Immunoglobulin heavy variable 3-73 (IGHV3-73) in Homo sapiens

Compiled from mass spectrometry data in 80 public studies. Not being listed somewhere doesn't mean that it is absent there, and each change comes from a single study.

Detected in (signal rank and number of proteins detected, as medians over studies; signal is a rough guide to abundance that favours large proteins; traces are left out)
* follicular fluid | no. 150 of 980 (1 study)
* tear fluid | no. 350 of 2700 (6 studies, 140 to 1400)
* blood serum | no. 170 of 420 (12 studies, middle half 100 to 220)
* blood plasma | no. 180 of 440 (27 studies, middle half 100 to 220)
* dermal interstitial fluid | no. 260 of 900 (1 study)
* head and neck squamous cell carcinoma tumor | no. 990 of 9200 (1 study)
* blood | no. 420 of 950 (1 study)
* amniotic fluid | no. 600 of 1700 (2 studies, 400 to 790)
* cerebrospinal fluid | no. 560 of 1400 (4 studies, 18 to 820)
* surgical drain fluid | no. 660 of 1700 (1 study)
* aqueous humor | no. 660 of 1500 (2 studies, 440 to 880)
* drain fluid | no. 650 of 1500 (1 study)
* bronchoalveolar lavage fluid | no. 760 of 2000 (3 studies, 660 to 1600)
* ovary | no. 1000 of 2300 (1 study)
* tumor interstitial fluid | no. 1200 of 2200 (1 study)
* aortic valve | no. 1600 of 3800 (1 study)
* uterine fluid | no. 1400 of 2400 (1 study)
* myocardium | no. 3300 of 6000 (1 study)
* breast | no. 3400 of 5900 (1 study)
* colorectal tumor | no. 6000 of 10000 (1 study)

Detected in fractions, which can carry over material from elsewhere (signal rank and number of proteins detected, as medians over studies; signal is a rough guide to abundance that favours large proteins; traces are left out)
* blood plasma, extracellular vesicles | no. 190 of 930 (5 studies, 34 to 260)
* blood plasma, depleted of abundant proteins | no. 350 of 2200 (2 studies, 320 to 380)
* urine, extracellular vesicles | no. 460 of 2800 (2 studies, 170 to 750)
* platelets, secretome | no. 570 of 1900 (1 study)
* ascites, extracellular vesicles | no. 710 of 2900 (1 study)

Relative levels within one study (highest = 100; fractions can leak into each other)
* fractions of blood plasma: whole 100, extracellular vesicles 94

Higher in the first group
* term vs second trimester gestation [extracellular vesicles isolated from human amniotic fluid]: 2.1× (n=6)
* reconditioning with whole blood vs decellularized [tissue-engineered human veins]: 6.7× (n=15)

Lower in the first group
* 7 days storage vs immediate processing, citrate tube [large extracellular vesicles isolated from blood plasma of healthy adults]: quantified only in Citrate 0 d (n=3)

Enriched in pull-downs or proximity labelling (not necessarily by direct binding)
* OxPAPC liposome pull-down vs PAPC liposome pull-down, CHAPS eluate [streptavidin-bead pull-downs from pooled human blood plasma]: 2.8× (n=3)